# Homo sapiens SLC26A4 (Pendrin) [O43511]

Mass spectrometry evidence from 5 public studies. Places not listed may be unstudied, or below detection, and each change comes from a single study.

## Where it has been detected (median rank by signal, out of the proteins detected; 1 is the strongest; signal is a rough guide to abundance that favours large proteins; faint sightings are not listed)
sputum: rank 470 of 2600 (1 study)
urine: rank 1200 of 2000 (1 study)
SU.86.86 cells: rank 4700 of 7900 (1 study)

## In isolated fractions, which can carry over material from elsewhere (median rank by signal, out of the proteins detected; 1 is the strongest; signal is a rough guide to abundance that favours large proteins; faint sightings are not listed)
urine, extracellular vesicles: rank 210 of 1600 (2 studies, 75 to 350)